## Newly synthesized proteins in Arabidopsis thaliana seedlings under mannitol osmotic stress compared with unstressed seedlings, both labelled with AHA

Arabidopsis seedlings in liquid medium were labelled with L-azidohomoalanine (AHA), a methionine analogue built into newly made proteins, either in plain medium or with mannitol added. Mannitol is a sugar alcohol that plants take up poorly, so it imposes osmotic (water-deficit) stress without the ionic effects of salt. Labelled proteins were joined to biotin by click chemistry and captured on streptavidin beads, so the comparison reflects synthesis during the stress.

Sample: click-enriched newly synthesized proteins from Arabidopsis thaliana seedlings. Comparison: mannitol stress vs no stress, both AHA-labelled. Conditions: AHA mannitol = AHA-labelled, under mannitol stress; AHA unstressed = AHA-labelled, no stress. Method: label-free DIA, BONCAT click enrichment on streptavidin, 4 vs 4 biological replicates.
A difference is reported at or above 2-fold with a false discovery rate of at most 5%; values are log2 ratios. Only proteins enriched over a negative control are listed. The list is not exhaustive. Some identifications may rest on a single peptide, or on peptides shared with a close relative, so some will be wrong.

Of 3532 proteins compared, none was higher and 3 lower in “AHA mannitol” than in “AHA unstressed”.

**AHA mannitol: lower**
gene,name,log2 ratio,consistent replicates
POX1,"Proline dehydrogenase 1, mitochondrial",-1.8,4/4
At5g14120,Major facilitator superfamily protein,-1.3,4/4
RFS6,Probable galactinol--sucrose galactosyltransferase 6,-1.1,4/4

Mannitol lowers synthesis of proline dehydrogenase POX1, consistent with repression of proline breakdown under osmotic stress. Only a handful of proteins pass the significance test.